Title: Proteome of resting wild-type mouse CD8+ T cells (1 to 444 of 7106)

CD8+ T cells were isolated from wild-type mice and analysed without stimulation. These are quiescent cytotoxic T lymphocytes. This sample serves as the baseline for studying how the forkhead transcription factor Foxk1, which is linked to metabolic control, shapes T cell activation.

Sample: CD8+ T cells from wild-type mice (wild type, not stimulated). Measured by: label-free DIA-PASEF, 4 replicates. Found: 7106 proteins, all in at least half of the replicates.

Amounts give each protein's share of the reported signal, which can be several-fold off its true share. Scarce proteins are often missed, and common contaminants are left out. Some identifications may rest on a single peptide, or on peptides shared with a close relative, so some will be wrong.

H4c1, Histone H4 | 0.49%
H1-2, Histone H1.2 | 0.49%
Cfl1, Cofilin-1 | 0.44%
Hmgb1, High mobility group protein B1 | 0.43%
Coro1a, Coronin-1A | 0.42%
H3-5/H3c1/H3c2/…, Histone H3.3C | 0.41%
H1-5, Histone H1.5 | 0.41%
Actb, Actin, beta | 0.4%
Gapdh, Glyceraldehyde-3-phosphate dehydrogenase | 0.4%
Mdh1, Malate dehydrogenase, cytoplasmic | 0.38%
Ywhaz, 14-3-3 protein zeta/delta | 0.38%
H2ac4/H2ac6/H2ac7/…, Histone H2A type 1-B | 0.37%
Hnrnpa2b1, Heterogeneous nuclear ribonucleoproteins A2/B1 | 0.36%
Anp32a, Acidic leucine-rich nuclear phosphoprotein 32 family member A | 0.36%
Msn, Moesin | 0.34%
Eno1, Alpha-enolase | 0.33%
H1-1, Histone H1.1 | 0.3%
Vim, Vimentin | 0.29%
Actg1, Actin, cytoplasmic 2 | 0.29%
Sh3bgrl3, SH3 domain-binding glutamic acid-rich-like protein 3 | 0.29%
Hnrnpu, Heterogeneous nuclear ribonucleoprotein U | 0.28%
Thy1, Thy-1 membrane glycoprotein | 0.28%
Eef1a1, Elongation factor 1-alpha 1 | 0.28%
Hmgb2, High mobility group protein B2 | 0.28%
H2ac20/Hist2h2aa1, Histone H2A type 2-C | 0.27%
H2az1/H2az2, Histone H2A.Z | 0.27%
Pfn1, Profilin-1 | 0.27%
Ldha, L-lactate dehydrogenase A chain | 0.27%
Macroh2a1, Core histone macro-H2A.1 | 0.26%
Hsp90ab1, Heat shock protein HSP 90-beta | 0.26%
Ppia, Peptidyl-prolyl cis-trans isomerase A | 0.26%
Ran, GTP-binding nuclear protein Ran | 0.25%
Rac2, Ras-related C3 botulinum toxin substrate 2 | 0.25%
H2ax, Histone H2AX | 0.25%
Tagln2, Transgelin-2 | 0.24%
Nme1, Nucleoside diphosphate kinase A | 0.24%
Pkm, Pyruvate kinase PKM | 0.24%
Cap1, Adenylyl cyclase-associated protein 1 | 0.24%
Sumo2, Small ubiquitin-related modifier 2 | 0.23%
Atp5f1a, ATP synthase F(1) complex subunit alpha, mitochondrial | 0.23%
Tpm3, Tropomyosin 3, gamma | 0.23%
H1-3, Histone H1.3 | 0.22%
Rps27a, Ubiquitin-ribosomal protein eS31 fusion protein | 0.22%
Myl6, Myosin light polypeptide 6 | 0.22%
Tubb4b, Tubulin beta-4B chain | 0.22%
Anxa6, Annexin A6 | 0.22%
Lcp1, Plastin-2 | 0.21%
Myh9, Myosin-9 | 0.21%
Hnrnpa3, Heterogeneous nuclear ribonucleoprotein A3 | 0.21%
Tmsb10, Thymosin beta-10 | 0.21%
Cbx3, Chromobox protein homolog 3 | 0.21%
H2bc3, Histone H2B type 1-B | 0.21%
Hspa8, Heat shock cognate 71 kDa protein | 0.2%
Gimap4, GTPase IMAP family member 4 | 0.2%
Lmnb1, Lamin-B1 | 0.2%
Arhgdia, Rho GDP-dissociation inhibitor 1 | 0.2%
Ptbp1, Polypyrimidine tract-binding protein 1 | 0.2%
Npm1, Nucleophosmin | 0.2%
Rpl3, Large ribosomal subunit protein uL3 | 0.19%
Rps23, Small ribosomal subunit protein uS12 | 0.19%
Rps5, Small ribosomal subunit protein uS7 | 0.19%
Rps3a, Small ribosomal subunit protein eS1 | 0.19%
Hnrnpk, Heterogeneous nuclear ribonucleoprotein K | 0.19%
Akr1b1, Aldo-keto reductase family 1 member B1 | 0.19%
Sod1, Superoxide dismutase [Cu-Zn] | 0.19%
Tpm1, Tropomyosin 1, alpha | 0.19%
Pcbp1, Poly(rC)-binding protein 1 | 0.18%
Atp5a1, ATP synthase subunit alpha | 0.18%
Hnrnpf, Heterogeneous nuclear ribonucleoprotein F | 0.18%
Rpl15, Large ribosomal subunit protein eL15 | 0.18%
Hnrnpd, Heterogeneous nuclear ribonucleoprotein D0 | 0.18%
Hspa5, Endoplasmic reticulum chaperone BiP | 0.18%
Rpl28, Large ribosomal subunit protein eL28 | 0.18%
Sub1, Activated RNA polymerase II transcriptional coactivator p15 | 0.18%
Ptma, Prothymosin alpha | 0.18%
Rps3, Small ribosomal subunit protein uS3 | 0.18%
Eef2, Elongation factor 2 | 0.18%
Psme2, Proteasome activator complex subunit 2 | 0.17%
Actn1, Alpha-actinin-1 | 0.17%
Nup85, Nuclear pore complex protein Nup85 | 0.17%
Set, Protein SET | 0.17%
Cotl1, Coactosin-like protein | 0.17%
Rps14, Small ribosomal subunit protein uS11 | 0.17%
Arpc1b, Actin-related protein 2/3 complex subunit 1B | 0.17%
Rps9, Small ribosomal subunit protein uS4 | 0.17%
Atp5f1b, ATP synthase F(1) complex catalytic subunit beta, mitochondrial | 0.16%
Rps8, Small ribosomal subunit protein eS8 | 0.16%
Tkt, Transketolase | 0.16%
Rps18, Small ribosomal subunit protein uS13 | 0.16%
Tpm3-rs7, Tropomyosin 3, related sequence 7 | 0.16%
Psme1, Proteasome activator complex subunit 1 | 0.16%
Rps4x, Small ribosomal subunit protein eS4 | 0.16%
Snrpg, Small nuclear ribonucleoprotein G | 0.16%
Mif, Macrophage migration inhibitory factor | 0.16%
Rpl18, Large ribosomal subunit protein eL18 | 0.16%
Ywhaq, 14-3-3 protein theta | 0.16%
Ncl, Nucleolin | 0.16%
Anp32b, Acidic leucine-rich nuclear phosphoprotein 32 family member B | 0.16%
Arpc4, Actin-related protein 2/3 complex subunit 4 | 0.16%
Sfn, 14-3-3 protein sigma | 0.16%
Aldoa, Fructose-bisphosphate aldolase | 0.16%
Rpl7a, Large ribosomal subunit protein eL8 | 0.15%
Limd2, LIM domain-containing protein 2 | 0.15%
Rps2, Small ribosomal subunit protein uS5 | 0.15%
Rps13, Small ribosomal subunit protein uS15 | 0.15%
Rpl8, Large ribosomal subunit protein uL2 | 0.15%
Hsp90b1, Endoplasmin | 0.15%
Rps12, Small ribosomal subunit protein eS12 | 0.15%
Rpl12, Large ribosomal subunit protein uL11 | 0.15%
Srsf1, Serine/arginine-rich splicing factor 1 | 0.15%
Rplp0, Large ribosomal subunit protein uL10 | 0.15%
Rpl27, Large ribosomal subunit protein eL27 | 0.15%
Ewsr1, RNA-binding protein EWS | 0.15%
Arpc2, Actin-related protein 2/3 complex subunit 2 | 0.14%
Capzb, F-actin-capping protein subunit beta | 0.14%
Clic1, Chloride intracellular channel protein 1 | 0.14%
Hnrnpm, Heterogeneous nuclear ribonucleoprotein M | 0.14%
Pdia3, Protein disulfide-isomerase A3 | 0.14%
H1-4, Histone H1.4 | 0.14%
Taldo1, Transaldolase | 0.14%
Lsp1, Lymphocyte-specific protein 1 | 0.14%
Rps11, Small ribosomal subunit protein uS17 | 0.14%
Rpl11, Large ribosomal subunit protein uL5 | 0.14%
Eno3, Beta-enolase | 0.14%
Hnrnpl, Heterogeneous nuclear ribonucleoprotein L | 0.14%
Mdh2, Malate dehydrogenase, mitochondrial | 0.14%
Rpl26, Large ribosomal subunit protein uL24 | 0.14%
Pgk1, Phosphoglycerate kinase 1 | 0.14%
Rpl23a, Large ribosomal subunit protein uL23 | 0.14%
Hp1bp3, Heterochromatin protein 1-binding protein 3 | 0.14%
Rpl34, Large ribosomal subunit protein eL34 | 0.14%
Actr3, Actin-related protein 3 | 0.14%
Actc1, Actin, alpha cardiac muscle 1 | 0.14%
H2ac21, Histone H2A type 2-B | 0.14%
Ahcy, Adenosylhomocysteinase | 0.14%
B2m, Beta-2-microglobulin | 0.13%
Ywhae, 14-3-3 protein epsilon | 0.13%
Rbmx, RNA-binding motif protein, X chromosome | 0.13%
Wdr1, WD repeat-containing protein 1 | 0.13%
Actr2, Actin-related protein 2 | 0.13%
Rpl21, Large ribosomal subunit protein eL21 | 0.13%
Tpi1, Triosephosphate isomerase | 0.13%
Acaa2, 3-ketoacyl-CoA thiolase, mitochondrial | 0.13%
Rpl18a, Large ribosomal subunit protein eL20 | 0.13%
Rps29, Small ribosomal subunit protein uS14 | 0.13%
Rplp2, Large ribosomal subunit protein P2 | 0.13%
Slc25a5, ADP/ATP translocase 2 | 0.13%
Rps25, Small ribosomal subunit protein eS25 | 0.13%
Arhgdib, Rho GDP-dissociation inhibitor 2 | 0.13%
Vcp, Transitional endoplasmic reticulum ATPase | 0.13%
Snu13, NHP2-like protein 1 | 0.13%
Myl12a, Myosin, light chain 12A, regulatory, non-sarcomeric | 0.13%
Rpl7, Large ribosomal subunit protein uL30 | 0.13%
Prdx1, Peroxiredoxin-1 | 0.13%
Rpl31, Large ribosomal subunit protein eL31 | 0.13%
Capza1, F-actin-capping protein subunit alpha | 0.13%
Srsf2, Serine/arginine-rich splicing factor 2 | 0.13%
Srsf3, Serine/arginine-rich splicing factor 3 | 0.13%
Fbl, rRNA 2'-O-methyltransferase fibrillarin | 0.13%
Arpc3, Actin-related protein 2/3 complex subunit 3 | 0.13%
Rps28, Small ribosomal subunit protein eS28 | 0.12%
Sri, Sorcin | 0.12%
Snrpd2, Small nuclear ribonucleoprotein Sm D2 | 0.12%
Hnrnpab, Heterogeneous nuclear ribonucleoprotein A/B | 0.12%
Calr, Calreticulin | 0.12%
Psip1, PC4 and SFRS1-interacting protein | 0.12%
Myh4, Myosin-4 | 0.12%
Rpl22, Large ribosomal subunit protein eL22 | 0.12%
Rps20, Small ribosomal subunit protein uS10 | 0.12%
Pyhin1, Pyrin and HIN domain-containing protein 1 | 0.12%
Lbr, Delta(14)-sterol reductase LBR | 0.12%
Hnrnpc, Heterogeneous nuclear ribonucleoproteins C1/C2 | 0.12%
Rps15a, Small ribosomal subunit protein uS8 | 0.12%
Gar1, H/ACA ribonucleoprotein complex subunit 1 | 0.12%
Ptpn6, Tyrosine-protein phosphatase non-receptor type 6 | 0.12%
Naca, Nascent polypeptide-associated complex subunit alpha, muscle-specific form | 0.12%
Hsp90aa1, Heat shock protein HSP 90-alpha | 0.12%
Rpl13, Large ribosomal subunit protein eL13 | 0.12%
Rpl4, Large ribosomal subunit protein uL4 | 0.11%
Rpl36a, Large ribosomal subunit protein eL42 | 0.11%
Rpl37a, Large ribosomal subunit protein eL43 | 0.11%
Rack1, Small ribosomal subunit protein RACK1 | 0.11%
Rpl17, Large ribosomal subunit protein uL22 | 0.11%
Park7, Parkinson disease protein 7 homolog | 0.11%
Snrpd3, Small nuclear ribonucleoprotein Sm D3 | 0.11%
Ddx39b, Spliceosome RNA helicase Ddx39b | 0.11%
Rpl27a, Large ribosomal subunit protein uL15 | 0.11%
Srsf4, Serine and arginine-rich splicing factor 4 | 0.11%
Rps17, Small ribosomal subunit protein eS17 | 0.11%
Ywhag, 14-3-3 protein gamma | 0.11%
Hnrnpa1, Heterogeneous nuclear ribonucleoprotein A1 | 0.11%
Pebp1, Phosphatidylethanolamine-binding protein 1 | 0.11%
Dhx9, RNA helicase | 0.11%
Txn, Thioredoxin | 0.11%
Rps19, Small ribosomal subunit protein eS19 | 0.11%
Cox6c, Cytochrome c oxidase subunit 6C | 0.11%
Rpl10a, Ribosomal protein | 0.11%
Snrpd1, Small nuclear ribonucleoprotein Sm D1 | 0.11%
Eif4a1, Eukaryotic initiation factor 4A-I | 0.11%
Khsrp, Far upstream element-binding protein 2 | 0.11%
Actn4, Alpha-actinin-4 | 0.1%
Rps7, Small ribosomal subunit protein eS7 | 0.1%
Rpl36, Large ribosomal subunit protein eL36 | 0.1%
Hadhb, Trifunctional enzyme subunit beta, mitochondrial | 0.1%
Srsf7, Serine/arginine-rich splicing factor 7 | 0.1%
Rps6, Small ribosomal subunit protein eS6 | 0.1%
Slc25a3, Solute carrier family 25 member 3 | 0.1%
Hspd1, 60 kDa heat shock protein, mitochondrial | 0.1%
Crip1, Cysteine-rich protein 1 | 0.1%
Tma7, Translation machinery-associated protein 7 | 0.1%
Ndufa4, Cytochrome c oxidase subunit NDUFA4 | 0.099%
Eif5a, Eukaryotic translation initiation factor 5A-1 | 0.099%
Tmpo, Lamina-associated polypeptide 2, isoforms alpha/zeta | 0.099%
Hcls1, Hematopoietic lineage cell-specific protein | 0.098%
Rpl6, Large ribosomal subunit protein eL6 | 0.098%
Eef1d, Eukaryotic translation elongation factor 1 delta (guanine nucleotide exchange protein) | 0.098%
Lta4h, Leukotriene A-4 hydrolase | 0.097%
Fkbp1a, Peptidyl-prolyl cis-trans isomerase FKBP1A | 0.096%
Rpl14, Large ribosomal subunit protein eL14 | 0.096%
Snrpf, Small nuclear ribonucleoprotein F | 0.096%
Cdc42, Cell division control protein 42 homolog | 0.096%
Rpl5, Large ribosomal subunit protein uL18 | 0.096%
Rpl19, Large ribosomal subunit protein eL19 | 0.095%
Uqcrc2, Cytochrome b-c1 complex subunit 2, mitochondrial | 0.095%
Cct4, T-complex protein 1 subunit delta | 0.095%
Ube2l3, Ubiquitin-conjugating enzyme E2 L3 | 0.094%
Sfpq, Splicing factor, proline- and glutamine-rich | 0.094%
Atp5c1, ATP synthase subunit gamma | 0.094%
Arf1, ADP-ribosylation factor 1 | 0.093%
Pcbp2, Poly(rC)-binding protein 2 | 0.093%
Rbbp4, Histone-binding protein RBBP4 | 0.093%
Rbm8a, RNA-binding protein 8A | 0.093%
Nop56, Nucleolar protein 56 | 0.093%
Gstp1, Glutathione S-transferase P 1 | 0.092%
Psmb8, Proteasome subunit beta type-8 | 0.092%
Ube2n, Ubiquitin-conjugating enzyme E2 N | 0.092%
Sarnp, SAP domain-containing ribonucleoprotein | 0.092%
Rpl30, Large ribosomal subunit protein eL30 | 0.092%
Nop58, Nucleolar protein 58 | 0.091%
Rpl32, Large ribosomal subunit protein eL32 | 0.09%
Gpi, Glucose-6-phosphate isomerase | 0.09%
Psma6, Proteasome subunit alpha type-6 | 0.089%
Rbm3, RNA-binding protein 3 | 0.089%
Ywhab, 14-3-3 protein beta/alpha | 0.089%
Apex1, DNA repair nuclease/redox regulator APEX1 | 0.089%
Serbp1, SERPINE1 mRNA-binding protein 1 | 0.089%
Cnn2, Calponin-2 | 0.088%
Gnai2, Guanine nucleotide-binding protein G(i) subunit alpha-2 | 0.088%
Nono, Non-POU domain-containing octamer-binding protein | 0.088%
Tmsb4x, Thymosin beta-4 | 0.088%
Tardbp, TAR DNA-binding protein 43 | 0.087%
Vdac2, Non-selective voltage-gated ion channel VDAC2 | 0.087%
Rab14, Ras-related protein Rab-14 | 0.087%
Rps27, Small ribosomal subunit protein eS27 | 0.087%
Psma7, Proteasome subunit alpha type-7 | 0.087%
Ddx5, Probable ATP-dependent RNA helicase DDX5 | 0.086%
Hnrnpa0, Heterogeneous nuclear ribonucleoprotein A0 | 0.086%
Rpl10, Large ribosomal subunit protein uL16 | 0.086%
Sp100, Nuclear antigen Sp100 | 0.086%
Cs, Citrate synthase, mitochondrial | 0.085%
Uba1, Ubiquitin-like modifier-activating enzyme 1 | 0.085%
H2-K1, H-2 class I histocompatibility antigen, K-B alpha chain | 0.085%
Rcc2, Protein RCC2 | 0.084%
Myl1, Myosin light chain 1/3, skeletal muscle isoform | 0.084%
Kpnb1, Importin subunit beta-1 | 0.084%
Rpsa, Small ribosomal subunit protein uS2 | 0.084%
Rps21, Small ribosomal subunit protein eS21 | 0.084%
Trim28, Transcription intermediary factor 1-beta | 0.083%
Aco2, Aconitate hydratase, mitochondrial | 0.083%
Samhd1, Deoxynucleoside triphosphate triphosphohydrolase SAMHD1 | 0.083%
Arpc5, Actin-related protein 2/3 complex subunit 5 | 0.083%
Rpl13a, Large ribosomal subunit protein uL13 | 0.083%
Rps24, Small ribosomal subunit protein eS24 | 0.082%
Spcs2, Signal peptidase complex subunit 2 | 0.082%
Alyref, THO complex subunit 4 | 0.081%
Ifi47, GTP-binding protein | 0.08%
Ube2i, SUMO-conjugating enzyme UBC9 | 0.08%
Stat1, Signal transducer and activator of transcription | 0.08%
Psma1, Proteasome subunit alpha type-1 | 0.08%
Rhoa, Transforming protein RhoA | 0.08%
Ppp1r18, Phostensin | 0.08%
Phb2, Prohibitin-2 | 0.08%
Cct8, T-complex protein 1 subunit theta | 0.079%
Dbnl, Drebrin-like protein | 0.079%
Atp5pb, ATP synthase peripheral stalk subunit b, mitochondrial | 0.078%
Atp5me, ATP synthase F(0) complex subunit e, mitochondrial | 0.078%
Psma3, Proteasome subunit alpha type-3 | 0.078%
Khdrbs1, KH domain-containing, RNA-binding, signal transduction-associated protein 1 | 0.078%
Atp5f1d, ATP synthase F(1) complex subunit delta, mitochondrial | 0.077%
U2af1, Splicing factor U2AF 35 kDa subunit | 0.077%
Idh2, Isocitrate dehydrogenase [NADP], mitochondrial | 0.077%
Rpl35, Large ribosomal subunit protein uL29 | 0.077%
Nap1l4, Nap1l4 protein | 0.076%
Lypla2, Acyl-protein thioesterase 2 | 0.076%
Prdx3, Thioredoxin-dependent peroxide reductase, mitochondrial | 0.076%
Atic, Bifunctional purine biosynthesis protein ATIC | 0.076%
Rpl29, Large ribosomal subunit protein eL29 | 0.075%
Eef1g, Elongation factor 1-gamma | 0.075%
Sh3kbp1, SH3 domain-containing kinase-binding protein 1 | 0.075%
Ddx17, Probable ATP-dependent RNA helicase DDX17 | 0.075%
Il16, Pro-interleukin-16 | 0.074%
Psma5, Proteasome subunit alpha type-5 | 0.074%
Snrpb, Small nuclear ribonucleoprotein-associated protein B | 0.074%
Cct2, T-complex protein 1 subunit beta | 0.074%
Dek, Protein DEK | 0.074%
Rpl35a, Large ribosomal subunit protein eL33 | 0.073%
Rab11b, RAB11B, member RAS oncogene family | 0.073%
Phgdh, D-3-phosphoglycerate dehydrogenase | 0.073%
Pa2g4, Proliferation-associated protein 2G4 | 0.072%
Rap1a, Ras-related protein Rap-1A | 0.072%
Ssb, Lupus La protein homolog | 0.071%
Ywhah, 14-3-3 protein eta | 0.071%
Prdx6, Peroxiredoxin-6 | 0.071%
Prdx5, Peroxiredoxin-5, mitochondrial | 0.071%
Hspa9, Stress-70 protein, mitochondrial | 0.071%
Ikzf1, IKAROS family zinc finger 1 | 0.071%
Gsn, Gelsolin | 0.071%
Mapre1, Microtubule-associated protein RP/EB family member 1 | 0.071%
Erh, Enhancer of rudimentary homolog | 0.07%
Pdlim1, PDZ and LIM domain protein 1 | 0.07%
Nhp2, H/ACA ribonucleoprotein complex subunit 2 | 0.069%
Flna, Filamin-A | 0.069%
Pabpc1, Polyadenylate-binding protein 1 | 0.069%
Cycs, Cytochrome c, somatic | 0.068%
Psmb10, Proteasome subunit beta type-10 | 0.068%
Hmgn2, Non-histone chromosomal protein HMG-17 | 0.068%
Elavl1, ELAV-like protein 1 | 0.068%
Tln1, Talin-1 | 0.068%
Mtco2, Cytochrome c oxidase subunit 2 | 0.068%
Idh3a, Isocitrate dehydrogenase [NAD] subunit alpha, mitochondrial | 0.068%
Phb1, Prohibitin 1 | 0.068%
Rps16, Small ribosomal subunit protein uS9 | 0.068%
Lasp1, LIM and SH3 domain protein 1 | 0.067%
Stip1, Stress-induced-phosphoprotein 1 | 0.067%
Gmfg, Glia maturation factor gamma | 0.067%
Bin2, Bridging integrator 2 | 0.067%
H2bc26, Histone H2B type 3-B | 0.067%
Rbm14, RNA-binding protein 14 | 0.066%
Sf3b3, Splicing factor 3B subunit 3 | 0.066%
Septin7, Septin-7 | 0.066%
Pgam1, Phosphoglycerate mutase 1 | 0.066%
Cox4i1, Cytochrome c oxidase subunit 4 isoform 1, mitochondrial | 0.066%
Ptprcap, Protein tyrosine phosphatase receptor type C-associated protein | 0.066%
Tufm, Elongation factor Tu, mitochondrial | 0.065%
Rhog, Rho-related GTP-binding protein RhoG | 0.064%
Tubb5, Tubulin beta-5 chain | 0.064%
Tcp1, T-complex protein 1 subunit alpha | 0.063%
Psmb9, Proteasome subunit beta | 0.063%
Cbr1, Carbonyl reductase [NADPH] 1 | 0.063%
Uqcrc1, Cytochrome b-c1 complex subunit 1, mitochondrial | 0.063%
Hdac1, Histone deacetylase 1 | 0.063%
Ptges3, Prostaglandin E synthase 3 | 0.062%
Nherf1, Na(+)/H(+) exchange regulatory cofactor NHE-RF1 | 0.062%
Psma4, Proteasome subunit alpha type-4 | 0.062%
Rps6ka3, Ribosomal protein S6 kinase alpha-3 | 0.062%
Got2, Aspartate aminotransferase, mitochondrial | 0.061%
Atp5pd, ATP synthase peripheral stalk subunit d, mitochondrial | 0.061%
Arhgef1, Rho guanine nucleotide exchange factor (GEF) 1 | 0.061%
Dkc1, H/ACA ribonucleoprotein complex subunit DKC1 | 0.061%
Fubp1, Far upstream element-binding protein 1 | 0.061%
Sun2, SUN domain-containing protein 2 | 0.061%
Iqgap1, Ras GTPase-activating-like protein IQGAP1 | 0.061%
Capza2, F-actin-capping protein subunit alpha-2 | 0.061%
Ftl1, Ferritin | 0.06%
Ptprc, Receptor-type tyrosine-protein phosphatase C | 0.06%
Syncrip, Heterogeneous nuclear ribonucleoprotein Q | 0.06%
Ezr, Ezrin | 0.06%
Eif4a3, Eukaryotic initiation factor 4A-III | 0.06%
H1-0, Histone H1.0 | 0.06%
Spcs1, Signal peptidase complex subunit 1 | 0.06%
Psmb1, Proteasome subunit beta type-1 | 0.059%
Psmb4, Proteasome subunit beta type-4 | 0.059%
Vdac1, Non-selective voltage-gated ion channel VDAC1 | 0.059%
Ube2d3, Ubiquitin-conjugating enzyme E2 D3 | 0.059%
Anxa5, Annexin A5 | 0.059%
Rpl39, Large ribosomal subunit protein eL39 | 0.059%
Cct7, T-complex protein 1 subunit eta | 0.059%
Eif6, Eukaryotic translation initiation factor 6 | 0.058%
Ddx21, Nucleolar RNA helicase 2 | 0.058%
Glud1, Glutamate dehydrogenase 1, mitochondrial | 0.058%
Gnb1, Guanine nucleotide-binding protein G(I)/G(S)/G(T) subunit beta-1 | 0.058%
Snrpa1, U2 small nuclear ribonucleoprotein A' | 0.058%
Impa1, Inositol-1-monophosphatase | 0.058%
Npc2, NPC intracellular cholesterol transporter 2 | 0.058%
Dbi, Acyl-CoA-binding protein | 0.058%
Hadha, Trifunctional enzyme subunit alpha, mitochondrial | 0.057%
Rps10, Small ribosomal subunit protein eS10 | 0.057%
Api5, Apoptosis inhibitor 5 | 0.057%
Hspa4, Heat shock 70 kDa protein 4 | 0.057%
Eif2s1, Eukaryotic translation initiation factor 2 subunit 1 | 0.057%
Myh7, Myosin-7 | 0.057%
Me2, NAD-dependent malic enzyme, mitochondrial | 0.056%
Taf15, TAF15 RNA polymerase II, TATA box binding protein (TBP)-associated factor | 0.056%
Sdhb, Succinate dehydrogenase [ubiquinone] iron-sulfur subunit, mitochondrial | 0.056%
Dhx15, ATP-dependent RNA helicase DHX15 | 0.056%
Ppp1ca, Serine/threonine-protein phosphatase PP1-alpha catalytic subunit | 0.056%
Cox6b1, Cytochrome c oxidase subunit 6B1 | 0.056%
Tra2b, Transformer-2 protein homolog beta | 0.056%
Arhgap45, Rho GTPase activating protein 45 | 0.056%
Cmpk1, UMP-CMP kinase | 0.056%
Rcc1, Regulator of chromosome condensation | 0.056%
Ybx1, Y-box-binding protein 1 | 0.056%
Adk, Adenosine kinase | 0.056%
Chmp4b, Charged multivesicular body protein 4b | 0.056%
Fermt3, Fermitin family homolog 3 | 0.056%
Evl, Ena/VASP-like protein | 0.056%
Hint1, Adenosine 5'-monophosphoramidase HINT1 | 0.055%
Hnrnpul2, Heterogeneous nuclear ribonucleoprotein U-like protein 2 | 0.055%
Tpt1, Translationally-controlled tumor protein | 0.055%
Ddt, D-dopachrome decarboxylase | 0.055%
Slc25a12, Electrogenic aspartate/glutamate antiporter SLC25A12, mitochondrial | 0.055%
Cct5, T-complex protein 1 subunit epsilon | 0.055%
Vasp, Vasodilator-stimulated phosphoprotein | 0.055%
Septin9, Septin-9 | 0.055%
Sec61b, Protein transport protein Sec61 subunit beta | 0.054%
Eif3f, Eukaryotic translation initiation factor 3 subunit F | 0.054%
Pgd, 6-phosphogluconate dehydrogenase, decarboxylating | 0.054%
Mybbp1a, Myb-binding protein 1A | 0.054%
Cct6a, T-complex protein 1 subunit zeta | 0.054%
Hspe1, 10 kDa heat shock protein, mitochondrial | 0.054%
Ppp2r1a, Serine/threonine-protein phosphatase 2A 65 kDa regulatory subunit A alpha isoform | 0.054%
Magoh, Protein mago nashi homolog | 0.054%
Tcof1, Treacle protein | 0.054%
Mtpn, Myotrophin | 0.054%
Rpn1, Dolichyl-diphosphooligosaccharide--protein glycosyltransferase subunit 1 | 0.053%
Chmp1b1, Charged multivesicular body protein 1B1 | 0.053%
Raly, RNA-binding protein Raly | 0.053%
Dock2, Dedicator of cytokinesis protein 2 | 0.053%
Psmb3, Proteasome subunit beta type-3 | 0.053%
Eif1ax, Eukaryotic translation initiation factor 1A, X-chromosomal | 0.053%
Canx, Calnexin | 0.053%
H2-D1, H-2 class I histocompatibility antigen, D-B alpha chain | 0.053%
Nt5c, 5'(3')-deoxyribonucleotidase, cytosolic type | 0.052%
Ube2v2, Ubiquitin-conjugating enzyme E2 variant 2 | 0.052%
Gm20390, Nucleoside diphosphate kinase | 0.052%
P4hb, Protein disulfide-isomerase | 0.052%
Rprd1b, Regulation of nuclear pre-mRNA domain-containing protein 1B | 0.052%
Rbbp7, Histone-binding protein RBBP7 | 0.052%
Uqcrb, Cytochrome b-c1 complex subunit 7 | 0.052%
Gdi2, Rab GDP dissociation inhibitor beta | 0.052%
Srsf5, Serine/arginine-rich splicing factor 5 | 0.051%
Tgtp2/Tgtp1, T-cell-specific guanine nucleotide triphosphate-binding protein 2 | 0.051%
Fkbp3, Peptidyl-prolyl cis-trans isomerase FKBP3 | 0.051%
Banf1, Barrier-to-autointegration factor | 0.051%

Histones, cytoskeletal proteins such as cofilin, profilin and moesin, and glycolytic enzymes (GAPDH, enolase, lactate dehydrogenase A) rank near the top. These are expected in small, nucleus-rich lymphocytes. Leukocyte-specific proteins such as coronin-1A, Rac2, plastin-2 and the T-cell surface glycoprotein Thy-1 are also prominent.